## Equus caballus Phosphatidylinositol transfer protein beta isoform (PITPNB)

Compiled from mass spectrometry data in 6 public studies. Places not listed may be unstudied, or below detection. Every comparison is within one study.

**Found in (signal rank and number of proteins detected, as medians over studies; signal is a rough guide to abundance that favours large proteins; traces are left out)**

- myofibroblasts: #600 of 3200 (1 study)
- superficial digital flexor tendon: #1500 of 4600 (1 study)
- common digital extensor tendon: #1400 of 3800 (1 study)
- deep digital flexor tendon: #1400 of 3900 (1 study)
- left ventricle: #1500 of 3600 (2 studies, 1400 to 1600)
- right ventricle: #1900 of 4600 (1 study)
- articular cartilage: #1500 of 3000 (1 study)
- left atrium: #1600 of 3100 (3 studies, 1100 to 1700)
- right atrium: #1800 of 3900 (2 studies)